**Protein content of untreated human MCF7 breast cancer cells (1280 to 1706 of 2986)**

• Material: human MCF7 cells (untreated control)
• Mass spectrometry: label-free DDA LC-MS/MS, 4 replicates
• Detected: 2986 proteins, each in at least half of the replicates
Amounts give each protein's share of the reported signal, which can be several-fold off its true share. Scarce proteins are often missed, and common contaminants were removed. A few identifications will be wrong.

rank	gene_name	protein_name	amount (ppm)	seen_in
1280	RAB5A	Ras-related protein Rab-5A	67	3/4
1281	TUBA1A/TUBA3D/TUBA3C/…	Tubulin alpha-1A chain	66	3/4
1282	CHMP5	Charged multivesicular body protein 5	66	4/4
1283	NT5C	5'(3')-deoxyribonucleotidase, cytosolic type	66	4/4
1284	NDUFA2	NADH dehydrogenase [ubiquinone] 1 alpha subcomplex subunit 2	66	4/4
1285	EPHX1	Epoxide hydrolase 1	66	4/4
1286	GOLPH3	Golgi phosphoprotein 3	66	4/4
1287	NFU1	NFU1 iron-sulfur cluster scaffold homolog, mitochondrial	66	4/4
1288	MAT2B	Methionine adenosyltransferase 2 subunit beta	66	4/4
1289	RPL21	Large ribosomal subunit protein eL21	66	4/4
1290	FAM3C	Protein FAM3C	66	3/4
1291	EPS15L1	Epidermal growth factor receptor substrate 15-like 1	65	4/4
1292	CGN	Cingulin	65	4/4
1293	SNRNP40	U5 small nuclear ribonucleoprotein 40 kDa protein	65	4/4
1294	MVD	Diphosphomevalonate decarboxylase	65	4/4
1295	ACBD5	Acyl-CoA-binding domain-containing protein 5	65	4/4
1296	UBXN1	UBX domain-containing protein 1	64	4/4
1297	TUBG2/TUBG1	Tubulin gamma-2 chain	64	4/4
1298	ERMP1	Endoplasmic reticulum metallopeptidase 1	64	4/4
1299	CZIB	CXXC motif containing zinc binding protein	64	4/4
1300	VDAC3	Non-selective voltage-gated ion channel VDAC3	64	4/4
1301	PPT1	Palmitoyl-protein thioesterase 1	64	4/4
1302	ATP5MF	ATP synthase F(0) complex subunit f, mitochondrial	64	4/4
1303	SRI	Sorcin	64	4/4
1304	MKI67	Proliferation marker protein Ki-67	64	4/4
1305	RO60	RNA-binding protein RO60	63	4/4
1306	ACOT2/ACOT1	Acyl-coenzyme A thioesterase 2, mitochondrial	63	4/4
1307	STK24	Serine/threonine-protein kinase 24	63	4/4
1308	EMD	Emerin	63	4/4
1309	SMARCD2	SWI/SNF-related matrix-associated actin-dependent regulator of chromatin subfamily D member 2	63	4/4
1310	VAMP8	Vesicle-associated membrane protein 8	62	4/4
1311	ARMC10	Armadillo repeat-containing protein 10	62	4/4
1312	SRPRB	Signal recognition particle receptor subunit beta	62	4/4
1313	TJP1	Tight junction protein 1	62	4/4
1314	GNPNAT1	Glucosamine 6-phosphate N-acetyltransferase	62	3/4
1315	PFDN4	Prefoldin subunit 4	62	3/4
1316	MGST1	Microsomal glutathione S-transferase 1	61	4/4
1317	SHTN1	Shootin-1	61	4/4
1318	YLPM1	YLP motif-containing protein 1	61	4/4
1319	DNAJC9	DnaJ homolog subfamily C member 9	61	4/4
1320	SEH1L	Nucleoporin SEH1	61	4/4
1321	PFDN6	Prefoldin subunit 6	61	4/4
1322	SLC7A5	Large neutral amino acids transporter small subunit 1	61	4/4
1323	PDCD10	Programmed cell death protein 10	61	4/4
1324	ASPH	Aspartyl/asparaginyl beta-hydroxylase	61	4/4
1325	MTCH2	Mitochondrial carrier homolog 2	61	4/4
1326	MTPN	Myotrophin	61	4/4
1327	SUCLA2	Succinate--CoA ligase [ADP-forming] subunit beta, mitochondrial	60	4/4
1328	SEC16A	Protein transport protein Sec16A	60	4/4
1329	YBX3	Y-box-binding protein 3	60	4/4
1330	RPS6KB1	Ribosomal protein S6 kinase beta-1	60	4/4
1331	CD2BP2	CD2 antigen cytoplasmic tail-binding protein 2	60	4/4
1332	CASK	Peripheral plasma membrane protein CASK	60	4/4
1333	CHMP4A	Charged multivesicular body protein 4a	60	4/4
1334	RTF2	Replication termination factor 2	60	4/4
1335	CTSA	Lysosomal protective protein	59	4/4
1336	PRP4K	Serine/threonine-protein kinase PRP4 homolog	59	4/4
1337	PGP	Glycerol-3-phosphate phosphatase	59	4/4
1338	NHP2	H/ACA ribonucleoprotein complex subunit 2	59	4/4
1339	CUX1	Homeobox protein cut-like 1	59	4/4
1340	LRRC20	Leucine-rich repeat-containing protein 20	59	3/4
1341	LAMTOR3	Ragulator complex protein LAMTOR3	59	4/4
1342	AP1S1	AP-1 complex subunit sigma-1A	58	4/4
1343	EML1	Echinoderm microtubule-associated protein-like 1	58	4/4
1344	GLTP	Glycolipid transfer protein	58	4/4
1345	RAB27B	Ras-related protein Rab-27B	58	4/4
1346	CHMP3	Charged multivesicular body protein 3	58	3/4
1347	USP39	Ubiquitin carboxyl-terminal hydrolase 39	58	4/4
1348	CERS2	Ceramide synthase 2	58	4/4
1349	SNX2	Sorting nexin-2	58	4/4
1350	PFN2	Profilin-2	57	4/4
1351	DDT/DDTL	D-dopachrome decarboxylase	57	3/4
1352	RPL14	Large ribosomal subunit protein eL14	57	4/4
1353	AGFG1	Arf-GAP domain and FG repeat-containing protein 1	57	4/4
1354	OCIAD2	OCIA domain-containing protein 2	57	4/4
1355	EPS8L2	Epidermal growth factor receptor kinase substrate 8-like protein 2	57	4/4
1356	COTL1	Coactosin-like protein	57	4/4
1357	DNAJC8	DnaJ homolog subfamily C member 8	57	4/4
1358	PURA	Transcriptional activator protein Pur-alpha	57	4/4
1359	CNPY4	Protein canopy homolog 4	57	4/4
1360	FAM136A	Protein FAM136A	56	4/4
1361	DNAJA1	DnaJ homolog subfamily A member 1	56	4/4
1362	FXR1	RNA-binding protein FXR1	56	4/4
1363	PPIH	Peptidyl-prolyl cis-trans isomerase H	56	4/4
1364	GBA1	Lysosomal acid glucosylceramidase	56	4/4
1365	CRYZ	Quinone oxidoreductase	56	4/4
1366	TMCO1	Calcium load-activated calcium channel	56	4/4
1367	RAD21	Double-strand-break repair protein rad21 homolog	56	4/4
1368	DPYSL5	Dihydropyrimidinase-related protein 5	55	4/4
1369	PSMG1	Proteasome assembly chaperone 1	55	4/4
1370	DYNLRB1/DYNLRB2	Dynein light chain roadblock-type 1	55	4/4
1371	MARCKSL1	MARCKS-related protein	55	4/4
1372	VPS29	Vacuolar protein sorting-associated protein 29	55	4/4
1373	RAVER1	Ribonucleoprotein PTB-binding 1	55	4/4
1374	MIX23	Protein MIX23	55	4/4
1375	UBE2Z	Ubiquitin-conjugating enzyme E2 Z	55	4/4
1376	DCTN1	Dynactin subunit 1	55	4/4
1377	PDPK1/PDPK2P	3-phosphoinositide-dependent protein kinase 1	54	3/4
1378	LARS1	Leucine--tRNA ligase, cytoplasmic	54	4/4
1379	FAM98A	Protein FAM98A	54	4/4
1380	SEL1L	Protein sel-1 homolog 1	54	4/4
1381	OS9	Protein OS-9	54	4/4
1382	RRM2	Ribonucleoside-diphosphate reductase subunit M2	54	4/4
1383	PDCD5	Programmed cell death protein 5	54	4/4
1384	CLNS1A	Methylosome subunit pICln	54	4/4
1385	RPL32	Large ribosomal subunit protein eL32	53	4/4
1386	CC2D1A	Coiled-coil and C2 domain-containing protein 1A	53	4/4
1387	ATL3	Atlastin-3	53	4/4
1388	LARP7	La-related protein 7	53	4/4
1389	GNPDA1	Glucosamine-6-phosphate deaminase 1	53	4/4
1390	SPTBN2	Spectrin beta chain, non-erythrocytic 2	53	4/4
1391	SERF2	Small EDRK-rich factor 2	53	4/4
1392	SEC61B	Protein transport protein Sec61 subunit beta	53	4/4
1393	IST1	IST1 homolog	53	4/4
1394	SCIN	Scinderin	52	4/4
1395	NDUFS8	NADH dehydrogenase [ubiquinone] iron-sulfur protein 8, mitochondrial	52	4/4
1396	RPS26/RPS26P11	Small ribosomal subunit protein eS26	52	4/4
1397	MANF	Mesencephalic astrocyte-derived neurotrophic factor	52	4/4
1398	WASHC2A/WASHC2C	WASH complex subunit 2A	52	4/4
1399	EML4	Echinoderm microtubule-associated protein-like 4	52	4/4
1400	SLTM	SAFB-like transcription modulator	52	4/4
1401	CPNE1	Copine-1	52	4/4
1402	PSMD8	26S proteasome non-ATPase regulatory subunit 8	51	4/4
1403	SNX5	Sorting nexin-5	51	4/4
1404	PPP6R3	Serine/threonine-protein phosphatase 6 regulatory subunit 3	51	4/4
1405	NDUFS3	NADH dehydrogenase [ubiquinone] iron-sulfur protein 3, mitochondrial	51	4/4
1406	ALDH5A1	Succinate-semialdehyde dehydrogenase, mitochondrial	51	4/4
1407	GSTZ1	Maleylacetoacetate isomerase	51	4/4
1408	ENSA	Alpha-endosulfine	51	4/4
1409	CUL1	Cullin-1	50	4/4
1410	GAK	Cyclin-G-associated kinase	50	4/4
1411	MLEC	Malectin	50	4/4
1412	SNX1	Sorting nexin-1	50	4/4
1413	PACS1	Phosphofurin acidic cluster sorting protein 1	50	4/4
1414	DNAJA2	DnaJ homolog subfamily A member 2	50	4/4
1415	MARCKS	Myristoylated alanine-rich C-kinase substrate	50	4/4
1416	UFD1	Ubiquitin recognition factor in ER-associated degradation protein 1	50	4/4
1417	RPL34	Large ribosomal subunit protein eL34	50	4/4
1418	PYCR3	Pyrroline-5-carboxylate reductase 3	50	4/4
1419	VAMP5	Vesicle-associated membrane protein 5	50	3/4
1420	COX6A1	Cytochrome c oxidase subunit 6A1, mitochondrial	49	3/4
1421	NAT10	RNA cytidine acetyltransferase	49	4/4
1422	TAGLN	Transgelin	49	4/4
1423	TRA2B	Transformer-2 protein homolog beta	49	4/4
1424	AIP	AH receptor-interacting protein	49	4/4
1425	RBM10	RNA-binding protein 10	49	4/4
1426	DBNL	Drebrin-like protein	49	4/4
1427	ARPC1A	Actin-related protein 2/3 complex subunit 1A	49	4/4
1428	COPS7A	COP9 signalosome complex subunit 7a	49	4/4
1429	ACAA2	3-ketoacyl-CoA thiolase, mitochondrial	49	4/4
1430	SCFD1	Sec1 family domain-containing protein 1	49	4/4
1431	ATP6V1B2	V-type proton ATPase subunit B, brain isoform	48	4/4
1432	NELFB	Negative elongation factor B	48	4/4
1433	RPF2	Ribosome production factor 2 homolog	48	4/4
1434	METAP2	Methionine aminopeptidase 2	48	4/4
1435	ATP6V1A	V-type proton ATPase catalytic subunit A	48	4/4
1436	PPME1	Protein phosphatase methylesterase 1	48	4/4
1437	PPP1R8	Nuclear inhibitor of protein phosphatase 1	48	4/4
1438	OGDH	2-oxoglutarate dehydrogenase complex component E1	48	4/4
1439	ARFGEF1	Brefeldin A-inhibited guanine nucleotide-exchange protein 1	48	2/4
1440	DIP2B	Disco-interacting protein 2 homolog B	48	4/4
1441	UCHL3	Ubiquitin carboxyl-terminal hydrolase isozyme L3	48	4/4
1442	PRKCD	Protein kinase C delta type	48	4/4
1443	M6PR	Cation-dependent mannose-6-phosphate receptor	48	4/4
1444	VKORC1L1	Vitamin K epoxide reductase complex subunit 1-like protein 1	47	4/4
1445	DCUN1D1	DCN1-like protein 1	47	4/4
1446	EMC1	ER membrane protein complex subunit 1	47	4/4
1447	ADNP	Activity-dependent neuroprotector homeobox protein	47	4/4
1448	DIS3	Exosome complex exonuclease RRP44	47	4/4
1449	PIP4K2C	Phosphatidylinositol 5-phosphate 4-kinase type-2 gamma	47	3/4
1450	PRPF31	U4/U6 small nuclear ribonucleoprotein Prp31	47	4/4
1451	UBL4A	Ubiquitin-like protein 4A	47	4/4
1452	LIMA1	LIM domain and actin-binding protein 1	47	4/4
1453	PGRMC2	Membrane-associated progesterone receptor component 2	46	4/4
1454	PPP1CC	Serine/threonine-protein phosphatase PP1-gamma catalytic subunit	46	4/4
1455	GAPVD1	GTPase-activating protein and VPS9 domain-containing protein 1	46	4/4
1456	GNA13	Guanine nucleotide-binding protein subunit alpha-13	46	4/4
1457	RBBP5	Retinoblastoma-binding protein 5	46	4/4
1458	ALDH3A2	Aldehyde dehydrogenase family 3 member A2	46	4/4
1459	PLEKHA6	Pleckstrin homology domain-containing family A member 6	46	4/4
1460	MORC2	ATPase MORC2	46	4/4
1461	LAMTOR5	Ragulator complex protein LAMTOR5	46	3/4
1462	RAE1	mRNA export factor RAE1	46	4/4
1463	PDS5B	Sister chromatid cohesion protein PDS5 homolog B	46	4/4
1464	PPIF	Peptidyl-prolyl cis-trans isomerase F, mitochondrial	45	4/4
1465	NDUFA5	NADH dehydrogenase [ubiquinone] 1 alpha subcomplex subunit 5	45	4/4
1466	OPA1	Dynamin-like GTPase OPA1, mitochondrial	45	4/4
1467	NIF3L1	NIF3-like protein 1	45	4/4
1468	HDDC2	5'-deoxynucleotidase HDDC2	45	4/4
1469	PRDX4	Peroxiredoxin-4	45	4/4
1470	SNU13	NHP2-like protein 1	45	3/4
1471	PSMD9	26S proteasome non-ATPase regulatory subunit 9	45	4/4
1472	NRCAM	Neuronal cell adhesion molecule	45	4/4
1473	STXBP2	Syntaxin-binding protein 2	45	4/4
1474	PPIC	Peptidyl-prolyl cis-trans isomerase C	45	4/4
1475	ARFGAP2	ADP-ribosylation factor GTPase-activating protein 2	44	4/4
1476	RALB	Ras-related protein Ral-B	44	4/4
1477	WARS2	Tryptophan--tRNA ligase, mitochondrial	44	4/4
1478	PRRC1	Protein PRRC1	44	4/4
1479	MMAB	Corrinoid adenosyltransferase MMAB	44	4/4
1480	STX4	Syntaxin-4	44	4/4
1481	SAR1A	Small COPII coat GTPase SAR1A	44	4/4
1482	EMC2	ER membrane protein complex subunit 2	43	4/4
1483	KGD4	Alpha-ketoglutarate dehydrogenase component 4	43	4/4
1484	EBNA1BP2	Probable rRNA-processing protein EBP2	43	4/4
1485	EIF4E	Eukaryotic translation initiation factor 4E	43	4/4
1486	AGO2	Protein argonaute-2	43	4/4
1487	POLDIP2	Polymerase delta-interacting protein 2	43	4/4
1488	DHRS4	Dehydrogenase/reductase SDR family member 4	43	4/4
1489	NUP62	Nuclear pore glycoprotein p62	43	4/4
1490	PPP3CA	Protein phosphatase 3 catalytic subunit alpha	43	4/4
1491	ZC3H18	Zinc finger CCCH domain-containing protein 18	43	4/4
1492	PDHA1	Pyruvate dehydrogenase E1 component subunit alpha, somatic form, mitochondrial	42	4/4
1493	PACSIN3	Protein kinase C and casein kinase substrate in neurons protein 3	42	4/4
1494	GPS1	COP9 signalosome complex subunit 1	42	4/4
1495	SNX27	Sorting nexin-27	42	4/4
1496	KYNU	Kynureninase	42	4/4
1497	GOLGB1	Golgin subfamily B member 1	42	4/4
1498	TCF25	Ribosome quality control complex subunit TCF25	42	4/4
1499	NDUFA3	NADH dehydrogenase [ubiquinone] 1 alpha subcomplex subunit 3	42	3/4
1500	RCN1	Reticulocalbin-1	42	4/4
1501	CD47	Leukocyte surface antigen CD47	42	3/4
1502	GLYR1	Cytokine-like nuclear factor N-PAC	42	4/4
1503	CSTF1	Cleavage stimulation factor subunit 1	42	4/4
1504	ACBD3	Golgi resident protein GCP60	42	4/4
1505	QNG1	Queuosine 5'-phosphate N-glycosylase/hydrolase	42	4/4
1506	NAA25	N-alpha-acetyltransferase 25, NatB auxiliary subunit	41	4/4
1507	STX7	Syntaxin-7	41	4/4
1508	YY1	Transcriptional repressor protein YY1	41	4/4
1509	CSNK2A2	Casein kinase II subunit alpha'	41	4/4
1510	LMAN1	Protein ERGIC-53	41	4/4
1511	CDK1	Cyclin-dependent kinase 1	41	4/4
1512	PYCR2	Pyrroline-5-carboxylate reductase 2	41	4/4
1513	MRE11	Double-strand break repair protein MRE11	41	4/4
1514	SUPT6H	Transcription elongation factor SPT6	41	4/4
1515	DRAP1	Dr1-associated corepressor	41	4/4
1516	NDUFS4	NADH dehydrogenase [ubiquinone] iron-sulfur protein 4, mitochondrial	41	4/4
1517	CLPB	Mitochondrial disaggregase	41	4/4
1518	CDKN2AIPNL	CDKN2AIP N-terminal-like protein	41	4/4
1519	DCPS	m7GpppX diphosphatase	41	4/4
1520	LAMTOR4	Ragulator complex protein LAMTOR4	41	3/4
1521	TIMM44	Mitochondrial import inner membrane translocase subunit TIM44	40	4/4
1522	SEMA3C	Semaphorin-3C	40	4/4
1523	OTUD7B/OTUD7A	OTU domain-containing protein 7B	40	2/4
1524	PDIA5	Protein disulfide-isomerase A5	40	4/4
1525	LRSAM1	E3 ubiquitin-protein ligase LRSAM1	40	4/4
1526	POLR2E	DNA-directed RNA polymerases I, II, and III subunit RPABC1	40	4/4
1527	WDR5	WD repeat-containing protein 5	40	4/4
1528	ARFGAP1	ADP-ribosylation factor GTPase-activating protein 1	40	4/4
1529	YKT6	Synaptobrevin homolog YKT6	40	4/4
1530	UHRF1	E3 ubiquitin-protein ligase UHRF1	40	4/4
1531	MRTO4	mRNA turnover protein 4 homolog	40	4/4
1532	CTNNBL1	Beta-catenin-like protein 1	40	4/4
1533	COPS8	COP9 signalosome complex subunit 8	39	4/4
1534	PDHB	Pyruvate dehydrogenase E1 component subunit beta, mitochondrial	39	4/4
1535	MAP2K2	Dual specificity mitogen-activated protein kinase kinase 2	39	3/4
1536	TSPYL5	Testis-specific Y-encoded-like protein 5	39	4/4
1537	CYRIB	CYFIP-related Rac1 interactor B	39	4/4
1538	RPL35A	Large ribosomal subunit protein eL33	39	4/4
1539	SMARCE1	SWI/SNF-related matrix-associated actin-dependent regulator of chromatin subfamily E member 1	39	4/4
1540	EML2	Echinoderm microtubule-associated protein-like 2	39	4/4
1541	RPL27A	Large ribosomal subunit protein uL15	39	4/4
1542	PES1	Pescadillo homolog	39	4/4
1543	PCNP	PEST proteolytic signal-containing nuclear protein	39	4/4
1544	CKAP5	Cytoskeleton-associated protein 5	38	4/4
1545	FADD	FAS-associated death domain protein	38	4/4
1546	MYO5C	Unconventional myosin-Vc	38	4/4
1547	EEF1E1	Eukaryotic translation elongation factor 1 epsilon-1	38	4/4
1548	PRPF3	U4/U6 small nuclear ribonucleoprotein Prp3	38	4/4
1549	SRSF10	Serine/arginine-rich splicing factor 10	38	4/4
1550	P4HA1	Prolyl 4-hydroxylase subunit alpha-1	38	4/4
1551	RCOR1	REST corepressor 1	38	4/4
1552	DHTKD1	2-oxoadipate dehydrogenase complex component E1	38	3/4
1553	UBQLN4	Ubiquilin-4	38	4/4
1554	PAIP1	Polyadenylate-binding protein-interacting protein 1	38	4/4
1555	TATDN1	Deoxyribonuclease TATDN1	38	4/4
1556	MFAP1	Microfibrillar-associated protein 1	38	4/4
1557	NMD3	60S ribosomal export protein NMD3	38	4/4
1558	ADSL	Adenylosuccinate lyase	37	4/4
1559	MAN2B1	Lysosomal alpha-mannosidase	37	4/4
1560	NDUFA4	Cytochrome c oxidase subunit NDUFA4	37	4/4
1561	RBL1	Retinoblastoma-like protein 1	37	2/4
1562	DDX19A	ATP-dependent RNA helicase DDX19A	37	4/4
1563	WDR43	WD repeat-containing protein 43	37	4/4
1564	VRK1	Serine/threonine-protein kinase VRK1	37	4/4
1565	PPP6C	Serine/threonine-protein phosphatase 6 catalytic subunit	37	4/4
1566	KPNA2	Importin subunit alpha-1	37	4/4
1567	SLC44A2	Choline transporter-like protein 2	37	3/4
1568	YTHDF1	YTH domain-containing family protein 1	37	4/4
1569	CST3	Cystatin-C	37	4/4
1570	EHD1	EH domain-containing protein 1	36	4/4
1571	CPSF1	Cleavage and polyadenylation specificity factor subunit 1	36	4/4
1572	CAPG	Macrophage-capping protein	36	4/4
1573	PPIL1	Peptidyl-prolyl cis-trans isomerase-like 1	36	4/4
1574	UBE2M	NEDD8-conjugating enzyme Ubc12	36	4/4
1575	NAGLU	Alpha-N-acetylglucosaminidase	36	4/4
1576	CORO1C	Coronin-1C	36	4/4
1577	EVPL	Envoplakin	36	4/4
1578	GET4	Golgi to ER traffic protein 4 homolog	36	4/4
1579	CTSB	Cathepsin B	36	4/4
1580	ABHD14B	Putative protein-lysine deacylase ABHD14B	36	4/4
1581	GALK1	Galactokinase	36	3/4
1582	NDUFA8	NADH dehydrogenase [ubiquinone] 1 alpha subcomplex subunit 8	36	3/4
1583	SCO1	Protein SCO1 homolog, mitochondrial	35	4/4
1584	MAGED2	Melanoma-associated antigen D2	35	4/4
1585	LANCL1	Glutathione S-transferase LANCL1	35	4/4
1586	PTGFRN	Prostaglandin F2 receptor negative regulator	35	4/4
1587	RRP1	Ribosomal RNA processing protein 1 homolog A	35	4/4
1588	MOV10	Helicase MOV-10	35	4/4
1589	GOLGA2	Golgin subfamily A member 2	35	4/4
1590	ABI1	Abl interactor 1	35	4/4
1591	LIN7C	Protein lin-7 homolog C	35	4/4
1592	NME3	Nucleoside diphosphate kinase 3	35	4/4
1593	GDPD3	Lysophospholipase D GDPD3	35	3/4
1594	ATP6V1C1	V-type proton ATPase subunit C 1	35	4/4
1595	SPRYD4	SPRY domain-containing protein 4	35	4/4
1596	NELFE	Negative elongation factor E	35	4/4
1597	TSFM	Elongation factor Ts, mitochondrial	35	3/4
1598	NRAS/HRAS	GTPase NRas	35	4/4
1599	DDB2	DNA damage-binding protein 2	34	4/4
1600	PDCL3	Phosducin-like protein 3	34	3/4
1601	GYG1	Glycogenin-1	34	4/4
1602	GALNT3	Polypeptide N-acetylgalactosaminyltransferase 3	34	4/4
1603	AP3D1	AP-3 complex subunit delta-1	34	4/4
1604	DNM1L	Dynamin-1-like protein	34	4/4
1605	VAMP3	Vesicle-associated membrane protein 3	34	4/4
1606	DDX54	ATP-dependent RNA helicase DDX54	34	4/4
1607	PDCD4	Programmed cell death protein 4	34	4/4
1608	NSFL1C	NSFL1 cofactor p47	34	4/4
1609	LIG1	DNA ligase 1	34	4/4
1610	NFKB1	Nuclear factor NF-kappa-B p105 subunit	34	4/4
1611	TRMT112	Multifunctional methyltransferase subunit TRM112-like protein	34	4/4
1612	NAGA	Alpha-N-acetylgalactosaminidase	34	4/4
1613	ASL	Argininosuccinate lyase	34	4/4
1614	ACSS3	Acyl-CoA synthetase short-chain family member 3, mitochondrial	34	4/4
1615	PRPS1	Ribose-phosphate pyrophosphokinase 1	33	4/4
1616	AIF1L	Allograft inflammatory factor 1-like	33	4/4
1617	ACOT13	Acyl-coenzyme A thioesterase 13	33	4/4
1618	DDI2	Protein DDI1 homolog 2	33	4/4
1619	CBS	Cystathionine beta-synthase	33	4/4
1620	KRAS	GTPase KRas	33	4/4
1621	RDX	Radixin	33	4/4
1622	NXF1	Nuclear RNA export factor 1	33	4/4
1623	UBFD1	Ubiquitin domain-containing protein UBFD1	33	4/4
1624	CETN2	Centrin-2	33	4/4
1625	RPP30	Ribonuclease P protein subunit p30	33	4/4
1626	UAP1	UDP-N-acetylhexosamine pyrophosphorylase	33	4/4
1627	CLDN3	Claudin-3	33	4/4
1628	RBM17	Splicing factor 45	33	4/4
1629	RBM47	RNA-binding protein 47	33	4/4
1630	STX16	Syntaxin-16	33	4/4
1631	TJP2	Tight junction protein 2	33	4/4
1632	SEC23IP	SEC23-interacting protein	33	4/4
1633	NUDT16L1	Tudor-interacting repair regulator protein	33	4/4
1634	ALDH1B1	Aldehyde dehydrogenase X, mitochondrial	33	4/4
1635	SIN3A	Paired amphipathic helix protein Sin3a	33	4/4
1636	DDX47	Probable ATP-dependent RNA helicase DDX47	33	4/4
1637	MB	Myoglobin	32	4/4
1638	HDAC1	Histone deacetylase 1	32	4/4
1639	ZBTB7A	Zinc finger and BTB domain-containing protein 7A	32	4/4
1640	NUP153	Nuclear pore complex protein Nup153	32	4/4
1641	SFXN1	Sideroflexin-1	32	4/4
1642	GNAQ	Guanine nucleotide-binding protein G(q) subunit alpha	32	4/4
1643	GLRX5	Glutaredoxin-related protein 5, mitochondrial	32	3/4
1644	RSU1	Ras suppressor protein 1	32	3/4
1645	GTF3C4	General transcription factor 3C polypeptide 4	32	4/4
1646	NAA50	N-alpha-acetyltransferase 50	32	4/4
1647	TOP2A	DNA topoisomerase 2-alpha	32	4/4
1648	HDGFL2	Hepatoma-derived growth factor-related protein 2	32	4/4
1649	EXOSC2	Exosome complex component RRP4	32	4/4
1650	NPLOC4	Nuclear protein localization protein 4 homolog	32	4/4
1651	PLCB3	1-phosphatidylinositol 4,5-bisphosphate phosphodiesterase beta-3	32	4/4
1652	DNMT1	DNA (cytosine-5)-methyltransferase 1	32	4/4
1653	UBA6	Ubiquitin-like modifier-activating enzyme 6	32	4/4
1654	POLR1C	DNA-directed RNA polymerases I and III subunit RPAC1	31	4/4
1655	SEC13	Protein SEC13 homolog	31	4/4
1656	CA12	Carbonic anhydrase 12	31	4/4
1657	RRM1	Ribonucleoside-diphosphate reductase large subunit	31	4/4
1658	IGSF3	Immunoglobulin superfamily member 3	31	4/4
1659	AP3B1	AP-3 complex subunit beta-1	31	4/4
1660	USP10	Ubiquitin carboxyl-terminal hydrolase 10	31	4/4
1661	CDC5L	Cell division cycle 5-like protein	31	4/4
1662	PPM1A	Protein phosphatase 1A	31	4/4
1663	MARS1	Methionine--tRNA ligase, cytoplasmic	31	4/4
1664	MCCC1	Methylcrotonoyl-CoA carboxylase subunit alpha, mitochondrial	30	4/4
1665	CCS	Copper chaperone for superoxide dismutase	30	4/4
1666	SMC4	Structural maintenance of chromosomes protein 4	30	4/4
1667	RAB18	Ras-related protein Rab-18	30	4/4
1668	CARM1	Histone-arginine methyltransferase CARM1	30	4/4
1669	DYNLL1	Dynein light chain 1, cytoplasmic	30	4/4
1670	NOL6	Nucleolar protein 6	30	4/4
1671	AK1	Adenylate kinase isoenzyme 1	30	4/4
1672	COX7A2	Cytochrome c oxidase subunit 7A2, mitochondrial	30	4/4
1673	NMT1	Glycylpeptide N-tetradecanoyltransferase 1	30	4/4
1674	TECR	Very-long-chain enoyl-CoA reductase	30	4/4
1675	OTUD6B	Deubiquitinase OTUD6B	30	4/4
1676	MYO1C	Unconventional myosin-Ic	30	4/4
1677	ZFR	Zinc finger RNA-binding protein	30	3/4
1678	RHOA	Transforming protein RhoA	30	3/4
1679	SPCS2	Signal peptidase complex subunit 2	30	4/4
1680	NAA10	N-alpha-acetyltransferase 10	30	4/4
1681	BCAM	Basal cell adhesion molecule	30	4/4
1682	AHCYL1	S-adenosylhomocysteine hydrolase-like protein 1	30	4/4
1683	TWF2	Twinfilin-2	30	4/4
1684	TXNRD2	Thioredoxin reductase 2, mitochondrial	29	4/4
1685	CUL4A	Cullin-4A	29	4/4
1686	MYADM	Myeloid-associated differentiation marker	29	4/4
1687	SEC63	Translocation protein SEC63 homolog	29	4/4
1688	TOMM7	Mitochondrial import receptor subunit TOM7 homolog	29	4/4
1689	POLE3	DNA polymerase epsilon subunit 3	29	4/4
1690	ACOX1	Peroxisomal acyl-coenzyme A oxidase 1	29	4/4
1691	LSM14B	Protein LSM14 homolog B	29	4/4
1692	NCOA5	Nuclear receptor coactivator 5	29	4/4
1693	SRSF9	Serine/arginine-rich splicing factor 9	29	4/4
1694	KPNA1	Importin subunit alpha-5	29	4/4
1695	PFDN1	Prefoldin subunit 1	29	4/4
1696	WDR18	WD repeat-containing protein 18	29	4/4
1697	CDK5RAP3	CDK5 regulatory subunit-associated protein 3	29	4/4
1698	LRATD2	Protein LRATD2	29	4/4
1699	ZC3H14	Zinc finger CCCH domain-containing protein 14	29	4/4
1700	NAPG	Gamma-soluble NSF attachment protein	29	4/4
1701	ANK3	Ankyrin-3	29	4/4
1702	PRRC2C	Protein PRRC2C	29	4/4
1703	BCAS2	Pre-mRNA-splicing factor SPF27	29	4/4
1704	CDC73	Parafibromin	29	4/4
1705	MECP2	Methyl-CpG-binding protein 2	29	4/4
1706	IK	Protein Red	28	4/4